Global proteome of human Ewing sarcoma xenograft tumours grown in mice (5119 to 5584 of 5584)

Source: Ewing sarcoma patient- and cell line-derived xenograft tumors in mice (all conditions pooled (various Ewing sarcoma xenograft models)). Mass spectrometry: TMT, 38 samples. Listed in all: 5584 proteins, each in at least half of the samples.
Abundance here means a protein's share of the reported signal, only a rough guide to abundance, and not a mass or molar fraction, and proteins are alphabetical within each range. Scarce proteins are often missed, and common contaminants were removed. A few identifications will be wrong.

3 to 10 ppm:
Acetoacetyl-CoA synthetase (AACS); ATP-binding cassette sub-family B member 10, mitochondrial (ABCB10); Protein ABHD13 (ABHD13); Alpha/beta hydrolase domain-containing protein 17B (ABHD17B); Actin-related protein 6 (ACTR6); Disintegrin and metalloproteinase domain-containing protein 17 (ADAM17); Double-stranded RNA-specific editase 1 (ADARB1); Actin filament-associated protein 1 (AFAP1).
AF4/FMR2 family member 4 (AFF4); Protein argonaute-1 (AGO1); AKT-interacting protein (AKTIP); DNA oxidative demethylase ALKBH2 (ALKBH2); AP-5 complex subunit mu-1 (AP5M1); AP-5 complex subunit sigma-1 (AP5S1); Amyloid beta precursor like protein 2 (APLP2); Cotranscriptional regulator ARB2A (ARB2A).
Rho GTPase-activating protein 12 (ARHGAP12); Rho GTPase-activating protein 5 (ARHGAP5); Rho guanine nucleotide exchange factor 11 (ARHGEF11); Rho guanine nucleotide exchange factor 17 (ARHGEF17); Arylsulfatase B (ARSB); Homeobox protein ARX (ARX); Histone chaperone ASF1B (ASF1B); Isoaspartyl peptidase/L-asparaginase (ASRGL1).
Autophagy-related protein 9A (ATG9A); Galactosylgalactosylxylosylprotein 3-beta-glucuronosyltransferase 3 (B3GAT3); BAR/IMD domain-containing adapter protein 2-like 1 (BAIAP2L1); BRCA1-associated RING domain protein 1 (BARD1); BBSome complex member BBS1 (BBS1); B-cell receptor-associated protein 29 (BCAP29); Breakpoint cluster region protein (BCR); BET1 homolog (BET1).
BET1-like protein (BET1L); Bromodomain-containing protein 9 (BRD9); Transcription factor IIIB 90 kDa subunit (BRF1); Breast cancer metastasis-suppressor 1 (BRMS1); BSD domain-containing protein 1 (BSDC1); Protein C10 (C12orf57); Uncharacterized protein C1orf50 (C1orf50); Mitochondrial protein C2orf69 (C2orf69).
UPF0489 protein C5orf22 (C5orf22); UPF0461 protein C5orf24 (C5orf24); Carbonic anhydrase 9 (CA9); Caspase activity and apoptosis inhibitor 1 (CAAP1); Splicing factor Cactin (CACTIN); Calcium/calmodulin-dependent protein kinase kinase 2 (CAMKK2); F-actin-uncapping protein LRRC16A (CARMIL1); E3 SUMO-protein ligase CBX4 (CBX4).
Coiled-coil and C2 domain-containing protein 1B (CC2D1B); Coiled-coil domain-containing protein 102A (CCDC102A); Cerebral cavernous malformations 2 protein (CCM2); Cyclin-A2 (CCNA2); G2/mitotic-specific cyclin-B1 (CCNB1); Cyclin-T1 (CCNT1); Endosialin (CD248); Tumor necrosis factor receptor superfamily member 5 (CD40).
Lymphocyte function-associated antigen 3 (CD58); CD59 glycoprotein (CD59); Cdc42 effector protein 4 (CDC42EP4); Borealin (CDCA8); Cadherin-2 (CDH2); CDP-diacylglycerol--inositol 3-phosphatidyltransferase (CDIPT); Mitochondrial tRNA methylthiotransferase CDK5RAP1 (CDK5RAP1); Cell adhesion molecule CEACAM6 (CEACAM6).
Centromere protein Q (CENPQ); Centrosome-associated protein CEP250 (CEP250); Glutathione-specific gamma-glutamylcyclotransferase 2 (CHAC2); Protein Churchill (CHURC1); H(+)/Cl(-) exchange transporter 3 (CLCN3); Dual specificity protein kinase CLK4 (CLK4); Bis(monoacylglycero)phosphate synthase CLN5 (CLN5); COX assembly mitochondrial protein homolog (CMC1).
COX assembly mitochondrial protein 2 homolog (CMC2); Centrobin (CNTROB); Cytochrome c oxidase assembly factor 1 homolog (COA1); Cytochrome c oxidase assembly factor 5 (COA5); Collagen alpha-1(XVIII) chain (COL18A1); COMM domain-containing protein 10 (COMMD10); Ceramide-1-phosphate transfer protein (CPTP); Peroxisomal carnitine O-octanoyltransferase (CROT).
Lambda-crystallin homolog (CRYL1); Casein kinase I isoform delta (CSNK1D); Casein kinase I isoform gamma-2 (CSNK1G2); Cancer/testis antigen 1 (CTAG1A); Cytoplasmic tRNA 2-thiolation protein 1 (CTU1); Copper homeostasis protein cutC homolog (CUTC); Cytochrome P450 27C1 (CYP27C1); Diacylglycerol lipase-beta (DAGLB).
Death-associated protein kinase 2 (DAPK2); ATP-dependent RNA helicase DDX19B (DDX19B); Probable ATP-dependent RNA helicase DDX59 (DDX59); DEP domain-containing protein 1A (DEPDC1); Derlin-2 (DERL2); Deoxyguanosine kinase, mitochondrial (DGUOK); Disco-interacting protein 2 homolog A (DIP2A); Divergent protein kinase domain 2A (DIPK2A).
Disks large homolog 3 (DLG3); DmX-like protein 1 (DMXL1); DnaJ homolog subfamily A member 4 (DNAJA4); DnaJ homolog subfamily B member 5 (DNAJB5); DnaJ homolog subfamily C member 14 (DNAJC14); DnaJ homolog subfamily C member 25 (DNAJC25); Dynein axonemal light chain 1 (DNAL1); Dynamin-3 (DNM3).
Dynamin-binding protein (DNMBP); Dedicator of cytokinesis protein 10 (DOCK10); Desmoglein-2 (DSG2); Probable E3 ubiquitin-protein ligase DTX3 (DTX3); RNA/RNP complex-1-interacting phosphatase (DUSP11); Protein ECT2 (ECT2); EEF1AKMT4-ECE2 readthrough transcript protein (EEF1AKMT4-ECE2); EGF-containing fibulin-like extracellular matrix protein 1 (EFEMP1).
EF-hand domain-containing protein D1 (EFHD1); Elongator complex protein 5 (ELP5); ER membrane protein complex subunit 10 (EMC10); ER membrane protein complex subunit 9 (EMC9); Echinoderm microtubule-associated protein-like 3 (EML3); Endonuclease domain-containing 1 protein (ENDOD1); Cytosolic endo-beta-N-acetylglucosaminidase (ENGASE); Autotaxin (ENPP2).
Endosome-associated-trafficking regulator 1 (ENTR1); Histone acetyltransferase p300 (EP300); Band 4.1-like protein 3 (EPB41L3); Exostosin-2 (EXT2); Exostosin-like 3 (EXTL3); Coagulation factor X (F10); Fatty-acid amide hydrolase 1 (FAAH); Fatty acid-binding protein, liver (FABP1).
Fatty acid desaturase 3 (FADS3); Serine protease FAM111B (FAM111B); Soluble lamin-associated protein of 75 kDa (FAM169A); Protein FAM177A1 (FAM177A1); Protein FAM76B (FAM76B); Protein FAM89A (FAM89A); Phenylalanine--tRNA ligase, mitochondrial (FARS2); FAST kinase domain-containing protein 1, mitochondrial (FASTKD1).
F-box only protein 6 (FBXO6); F-box/WD repeat-containing protein 8 (FBXW8); Peptidyl-prolyl cis-trans isomerase FKBP14 (FKBP14); Fibromodulin (FMOD); Protein farnesyltransferase subunit beta (FNTB); Forkhead box protein P1 (FOXP1); Fibronectin type III and SPRY domain-containing protein 1 (FSD1); Frataxin, mitochondrial (FXN).
Growth arrest-specific protein 2 (GAS2); Glutamine amidotransferase-like class 1 domain-containing protein 1 (GATD1); 2-amino-3-ketobutyrate coenzyme A ligase, mitochondrial (GCAT); Guanine deaminase (GDA); Growth/differentiation factor 6 (GDF6); Gem-associated protein 7 (GEMIN7); Guided entry of tail-anchored proteins factor 1 (GET1); Gap junction alpha-1 protein (GJA1).
Glycerol kinase 2 (GK2); Guanine nucleotide-binding protein subunit alpha-12 (GNA12); Golgi integral membrane protein 4 (GOLIM4); Golgi phosphoprotein 3-like (GOLPH3L); Glycerol-3-phosphate acyltransferase 4 (GPAT4); Glypican-6 (GPC6); Guanylate kinase (GUK1); Headcase protein homolog (HECA).
Probable helicase with zinc finger domain (HELZ); Methyltransferase HEMK2 (HEMK2); Adenosine 5'-monophosphoramidase HINT3 (HINT3); HLA class I histocompatibility antigen, alpha chain E (HLA-E); Biotin--protein ligase (HLCS); 3-hydroxy-3-methylglutaryl-coenzyme A reductase (HMGCR); Homer protein homolog 3 (HOMER3); Protein Hook homolog 2 (HOOK2).
15-hydroxyprostaglandin dehydrogenase [NAD(+)] (HPGD); Putative heat shock protein HSP 90-alpha A4 (HSP90AA4P); Voltage-gated hydrogen channel 1 (HVCN1); Intercellular adhesion molecule 2 (ICAM2); Intraflagellar transport protein 20 homolog (IFT20); Intraflagellar transport protein 22 homolog (IFT22); Intraflagellar transport protein 25 homolog (IFT25); Intraflagellar transport protein 46 homolog (IFT46).
Inhibitor of growth protein 4 (ING4); Phosphatidylinositide phosphatase SAC2 (INPP5F); IQ motif and SEC7 domain-containing protein 1 (IQSEC1); Iron-sulfur cluster assembly 1 homolog, mitochondrial (ISCA1); Protein ITPRID2 (ITPRID2); KAT8 regulatory NSL complex subunit 2 (KANSL2); KAT8 regulatory NSL complex subunit 3 (KANSL3); Histone acetyltransferase KAT5 (KAT5).
Katanin p80 WD40 repeat-containing subunit B1 (KATNB1); Kelch repeat and BTB domain-containing protein 6 (KBTBD6); Voltage-gated potassium channel subunit beta-2 (KCNAB2); Protein KHNYN (KHNYN); Kinase D-interacting substrate of 220 kDa (KIDINS220); Kinesin-like protein KIF14 (KIF14); Kinesin-associated protein 3 (KIFAP3); Kin of IRRE-like protein 1 (KIRREL1).
Kynureninase (KYNU); Lethal(3)malignant brain tumor-like protein 3 (L3MBTL3); Ragulator complex protein LAMTOR3 (LAMTOR3); LIM domain-binding protein 3 (LDB3); Leukocyte receptor cluster member 9 (LENG9); Galectin-related protein (LGALSL); Legumain (LGMN); DNA ligase 4 (LIG4).
LIM and calponin homology domains-containing protein 1 (LIMCH1); Protein lin-37 homolog (LIN37); Leucine-rich repeat and immunoglobulin-like domain-containing nogo receptor-interacting protein 1 (LINGO1); Lysosomal acid lipase/cholesteryl ester hydrolase (LIPA); LIM domain only protein 7 (LMO7); Leucine-rich repeat flightless-interacting protein 2 (LRRFIP2); Leucine zipper protein 1 (LUZP1); Latexin (LXN).
Leucine-zipper-like transcriptional regulator 1 (LZTR1); MAD2L1-binding protein (MAD2L1BP); Repressor of RNA polymerase III transcription MAF1 homolog (MAF1); Melanoma-associated antigen D4 (MAGED4); Membrane-associated guanylate kinase, WW and PDZ domain-containing protein 1 (MAGI1); Mitochondrial assembly of ribosomal large subunit protein 1 (MALSU1); Mannosyl-oligosaccharide 1,2-alpha-mannosidase IB (MAN1A2); Alpha-mannosidase 2x (MAN2A2).
Epididymis-specific alpha-mannosidase (MAN2B2); Mitogen-activated protein kinase 12 (MAPK12); Mitogen-activated protein kinase 8 (MAPK8); MAP kinase-activated protein kinase 3 (MAPKAPK3); Meiosis regulator and mRNA stability factor 1 (MARF1); Methyl-CpG-binding domain protein 4 (MBD4); Mediator of RNA polymerase II transcription subunit 13 (MED13); Mediator of RNA polymerase II transcription subunit 15 (MED15).
Mediator of RNA polymerase II transcription subunit 19 (MED19); Ribosome assembly protein METTL17, mitochondrial (METTL17); Uroporphyrinogen-III synthase (Mgu); [F-actin]-monooxygenase MICAL3 (MICAL3); Calcium uptake protein 2, mitochondrial (MICU2); Mitochondrial dynamics protein MIEF1 (MIEF1); Migration and invasion enhancer 1 (MIEN1); Protein Mis18-alpha (MIS18A).
E3 ubiquitin-protein ligase makorin-2 (MKRN2); 72 kDa type IV collagenase (MMP2); MOB kinase activator 2 (MOB2); Vacuolar fusion protein MON1 homolog B (MON1B); Myelin protein P0 (MPZ); rRNA methyltransferase 1, mitochondrial (MRM1); Large ribosomal subunit protein uL18m (MRPL18); Large ribosomal subunit protein bL32m (MRPL32).
Large ribosomal subunit protein mL66 (MRPS18A); Male-specific lethal 1 homolog (MSL1); Transcription termination factor 3, mitochondrial (MTERF3); Methionyl-tRNA formyltransferase, mitochondrial (MTFMT); Mitochondrial fission process protein 1 (MTFP1); 5-formyltetrahydrofolate cyclo-ligase (MTHFS); Mitochondrial ubiquitin ligase activator of NFKB 1 (MUL1); Multivesicular body subunit 12B (MVB12B).
Myosin-14 (MYH14); Myosin-15 (MYH15); NEDD4-binding protein 1 (N4BP1); N-alpha-acetyltransferase 40 (NAA40); SOSS complex subunit B1 (NABP2); Nuclear prelamin A recognition factor (NARF); Probable N-acetyltransferase 14 (NAT14); Neural cell adhesion molecule 1 (NCAM1).
Nck-associated protein 1-like (NCKAP1L); NADH dehydrogenase (ubiquinone) complex I, assembly factor 6 (NDUFAF6); Nucleolus and neural progenitor protein (NEPRO); Neuralized-like protein 4 (NEURL4); Nucleolar protein 12 (NOL12); Nuclear receptor-binding factor 2 (NRBF2); Nurim (NRM); Neurotrimin (NTM).
U8 snoRNA-decapping enzyme (NUDT16); Protein NYNRIN (NYNRIN); 2'-5'-oligoadenylate synthase 1 (OAS1); Outer dense fiber protein 2 (ODF2); Mimecan (OGN); Noelin (OLFM1); Optineurin (OPTN); Oxysterol-binding protein-related protein 3 (OSBPL3).
Oxysterol-binding protein-related protein 6 (OSBPL6); OTU domain-containing protein 3 (OTUD3); OTU domain-containing protein 4 (OTUD4); OTU domain-containing protein 7B (OTUD7B); 3-oxoacyl-[acyl-carrier-protein] synthase, mitochondrial (OXSM); P antigen family member 5 (PAGE5); Presenilin-associated rhomboid-like protein, mitochondrial (PARL); Protein mono-ADP-ribosyltransferase PARP9 (PARP9).
InaD-like protein (PATJ); Pre-B-cell leukemia transcription factor 2 (PBX2); Protocadherin-8 (PCDH8); Polycomb group RING finger protein 6 (PCGF6); Protein-L-isoaspartate O-methyltransferase domain-containing protein 2 (PCMTD2); Calmodulin regulator protein PCP4 (PCP4); Dual specificity calcium/calmodulin-dependent 3',5'-cyclic nucleotide phosphodiesterase 1B (PDE1B); Myomegalin (PDE4DIP).
Platelet-derived growth factor receptor beta (PDGFRB); Retrotransposon-derived protein PEG10 (PEG10); Phagosome assembly factor 1 (PHAF1); Phosphorylase b kinase regulatory subunit alpha, skeletal muscle isoform (PHKA1); Pleckstrin homology-like domain family B member 1 (PHLDB1); E3 SUMO-protein ligase PIAS2 (PIAS2); Piezo-type mechanosensitive ion channel component 1 (PIEZO1); Phosphatidylinositol 4,5-bisphosphate 3-kinase catalytic subunit alpha isoform (PIK3CA).
Phosphatidylinositol 4,5-bisphosphate 3-kinase catalytic subunit beta isoform (PIK3CB); Membrane-associated tyrosine- and threonine-specific cdc2-inhibitory kinase (PKMYT1); 1-phosphatidylinositol 4,5-bisphosphate phosphodiesterase beta-2 (PLCB2); Phospholipid scramblase 1 (PLSCR1); Plexin-A1 (PLXNA1); Plexin-D1 (PLXND1); DNA polymerase iota (POLI); DNA-directed RNA polymerase II subunit RPB11-a (POLR2J).
DNA-directed RNA polymerase II subunit GRINL1A (POLR2M); POTE ankyrin domain family member F (POTEF); Phosphopantothenoylcysteine decarboxylase (PPCDC); Apoptosis-stimulating of p53 protein 1 (PPP1R13B); Serine/threonine-protein kinase D3 (PRKD3); Paired mesoderm homeobox protein 2 (PRRX2); Proteasome subunit beta type-10 (PSMB10); Proteasome assembly chaperone 4 (PSMG4).
Pentatricopeptide repeat-containing protein 1, mitochondrial (PTCD1); N-acetyltaurine hydrolase (PTER); Protein tyrosine phosphatase type IVA 1 (PTP4A1); Pseudouridylate synthase PUS7L (PUS7L); PX domain-containing protein kinase-like protein (PXK); Peroxisomal membrane protein 2 (PXMP2); Sulfhydryl oxidase 1 (QSOX1); R3H and coiled-coil domain-containing protein 1 (R3HCC1).
Ras-related protein Rab-11A (RAB11A); Ras-related protein Rab-33B (RAB33B); Rab-3A-interacting protein (RAB3IP); Ras-related protein Rab-4A (RAB4A); Ras-related protein Rab-4B (RAB4B); Prenylated Rab acceptor protein 1 (RABAC1); Cell cycle checkpoint control protein RAD9A (RAD9A); Ras-related protein Rap-2a (RAP2A).
Rap guanine nucleotide exchange factor 2 (RAPGEF2); RanBP-type and C3HC4-type zinc finger-containing protein 1 (RBCK1); RNA-binding protein 33 (RBM33); Rabenosyn-5 (RBSN); Roquin-1 (RC3H1); RCC1 domain-containing protein 1 (RCCD1); REST corepressor 3 (RCOR3); DNA-binding protein RFX5 (RFX5).
Rho-related GTP-binding protein RhoQ (RHOQ); Guanine nucleotide exchange factor subunit RIC1 (RIC1); Rapamycin-insensitive companion of mTOR (RICTOR); Receptor-interacting serine/threonine-protein kinase 2 (RIPK2); Rho family-interacting cell polarization regulator 1 (RIPOR1); RNA ligase 1 (RLIG1); RING finger protein 141 (RNF141); Ribonuclease P protein subunit p14 (RPP14).
Ribonuclease P protein subunit p25-like protein (RPP25L); Small ribosomal subunit protein eS4, Y isoform 1 (RPS4Y1); RNA polymerase I-specific transcription initiation factor RRN3 (RRN3); Lysine-specific demethylase 9 (RSBN1); RING finger and SPRY domain-containing protein 1 (RSPRY1); Reticulon-3 (RTN3); Ryanodine receptor 1 (RYR1); SAC3 domain-containing protein 1 (SAC3D1).
Myotubularin-related protein 13 (SBF2); Protein sidekick-1 (SDK1); Serine dehydratase-like (SDSL); O-phosphoseryl-tRNA(Sec) selenium transferase (SEPSECS); Plasminogen activator inhibitor 1 (SERPINE1); Histone-lysine N-methyltransferase SETD1A (SETD1A); Histone-lysine N-methyltransferase SETDB1 (SETDB1); Vesicle transport protein SFT2C (SFT2D3).
Protein SHQ1 homolog (SHQ1); Serine/threonine-protein kinase SIK3 (SIK3); Solute carrier family 12 member 2 (SLC12A2); Mitochondrial adenyl nucleotide antiporter SLC25A25 (SLC25A25); Proton-coupled zinc antiporter SLC30A9, mitochondrial (SLC30A9); Choline transporter-like protein 1 (SLC44A1); Anion exchange protein 2 (SLC4A2); Sodium-dependent multivitamin transporter (SLC5A6).
Pre-mRNA-splicing factor SLU7 (SLU7); Stromal membrane-associated protein 2 (SMAP2); Sphingomyelin phosphodiesterase (SMPD1); Synaptosomal-associated protein 47 (SNAP47); SNARE-associated protein Snapin (SNAPIN); Gamma-synuclein (SNCG); Vinexin (SORBS3); Sp110 nuclear body protein (SP110).
Spermatogenesis-associated protein 20 (SPATA20); Cytospin-A (SPECC1L); StAR-related lipid transfer protein 3 (STARD3); Signal transducer and activator of transcription 5A (STAT5A); Surfeit locus protein 1 (SURF1); Synaptogyrin-1 (SYNGR1); Transcription initiation factor TFIID subunit 10 (TAF10); Transcription initiation factor TFIID subunit 1-like (TAF1L).
Antigen peptide transporter 2 (TAP2); Tubulin-specific chaperone cofactor E-like protein (TBCEL); Transcription factor AP-2-beta (TFAP2B); Transforming growth factor-beta receptor-associated protein 1 (TGFBRAP1); Trimethylguanosine synthase (TGS1); Thiamine-triphosphatase (THTPA); U6 snRNA (guanine-N(2))-methyltransferase THUMPD2 (THUMPD2); Complex I assembly factor TIMMDC1, mitochondrial (TIMMDC1).
Metalloproteinase inhibitor 1 (TIMP1); Metalloproteinase inhibitor 3 (TIMP3); Protein lifeguard 3 (TMBIM1); Transmembrane protein 164 (TMEM164); Transmembrane protein 168 (TMEM168); Tumor necrosis factor alpha-induced protein 8 (TNFAIP8); Tumor necrosis factor receptor superfamily member 10B (TNFRSF10B); Trinucleotide repeat-containing gene 6C protein (TNRC6C).
Tensin-3 (TNS3); Tumor protein D53 (TPD52L1); Tubulin polyglutamylase complex subunit 1 (TPGS1); Trafficking protein particle complex subunit 2B (TRAPPC2B); Tripartite motif-containing protein 5 (TRIM5); Tripartite motif-containing protein 59 (TRIM59); tRNA (adenine(58)-N(1))-methyltransferase catalytic subunit TRMT61A (TRMT61A); tRNA-splicing endonuclease subunit Sen15 (TSEN15).
tRNA-splicing endonuclease subunit Sen54 (TSEN54); Tetratricopeptide repeat protein 33 (TTC33); TELO2-interacting protein 2 (TTI2); Tubulin--tyrosine ligase (TTL); Terminal uridylyltransferase 7 (TUT7); Twinkle mtDNA helicase (TWNK); Thioredoxin-like protein 4B (TXNL4B); Non-receptor tyrosine-protein kinase TYK2 (TYK2).
Ubiquitin-associated domain-containing protein 2 (UBAC2); Ubiquitin-associated protein 1 (UBAP1); Ubiquitin-conjugating enzyme E2 B (UBE2B); Ubiquitin-conjugating enzyme E2 J2 (UBE2J2); Ubiquitin-like protein 7 (UBL7); E3 ubiquitin-protein ligase UBR3 (UBR3); Up-regulator of cell proliferation (URGCP); Ubiquitin carboxyl-terminal hydrolase 46 (USP46).
Vesicle-associated membrane protein 8 (VAMP8); Versican core protein (VCAN); Vacuolar ATPase assembly protein VMA22 (VMA22); Vacuolar protein sorting-associated protein 26C (VPS26C); Visinin-like protein 1 (VSNL1); Vesicle transport through interaction with t-SNAREs homolog 1B (VTI1B); WD repeat and FYVE domain-containing protein 3 (WDFY3); WD repeat-containing protein 13 (WDR13).
WD repeat domain phosphoinositide-interacting protein 3 (WDR45B); WD repeat-containing protein 7 (WDR7); Integrator complex assembly factor WDR73 (WDR73); DNA repair protein complementing XP-A cells (XPA); E3 SUMO-protein ligase ZBED1 (ZBED1); Zinc finger CCHC-type and RNA-binding motif-containing protein 1 (ZCRB1); Palmitoyltransferase ZDHHC3 (ZDHHC3); Palmitoyltransferase ZDHHC5 (ZDHHC5).
AN1-type zinc finger protein 1 (ZFAND1); Zinc fingers and homeoboxes protein 1 (ZHX1); Zinc finger protein ZIC 2 (ZIC2); Zinc finger protein with KRAB and SCAN domains 1 (ZKSCAN1); Zinc finger matrin-type protein 4 (ZMAT4); Zinc finger protein 280D (ZNF280D); Zinc finger protein 609 (ZNF609); Zinc finger protein 668 (ZNF668).
NFX1-type zinc finger-containing protein 1 (ZNFX1).

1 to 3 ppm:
ADP-ribosylation factor 1 (ARF1); Uncharacterized protein C9orf40 (C9orf40); E3 ubiquitin-protein ligase CBL-B (CBLB); Dedicator of cytokinesis protein 6 (DOCK6); Epithelial cell adhesion molecule (EPCAM); Epithelial splicing regulatory protein 1 (ESRP1); Protein FAM83D (FAM83D); Paralemmin-3 (PALM3); 6-phosphofructo-2-kinase/fructose-2,6-bisphosphatase 2 (PFKFB2); Patatin-like phospholipase domain-containing protein 4 (PNPLA4); SEC14 domain and spectrin repeat-containing protein 1 (SESTD1); Putative protein FAM10A4 (ST13P4); Syntaxin-2 (STX2); Gamma-tubulin complex component 6 (TUBGCP6); Serine/threonine-protein kinase VRK2 (VRK2); WD repeat-containing protein 41 (WDR41); rRNA N(6)-adenosine-methyltransferase ZCCHC4 (ZCCHC4).